== SCPDH Probable saccharopine dehydrogenase in Salmo salar ==

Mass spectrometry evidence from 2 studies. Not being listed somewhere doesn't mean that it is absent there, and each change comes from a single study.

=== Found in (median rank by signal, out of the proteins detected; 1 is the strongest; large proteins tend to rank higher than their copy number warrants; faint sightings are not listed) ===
• medulla oblongata [no. 680 of 9100 (1 study)]
• optic tectum [no. 1500 of 9400 (1 study)]
• skin mucus [no. 450 of 860 (1 study)]
• telencephalon [no. 2000 of 9700 (1 study)]
• cerebellum [no. 2400 of 9300 (1 study)]
• pituitary gland [no. 2800 of 9400 (1 study)]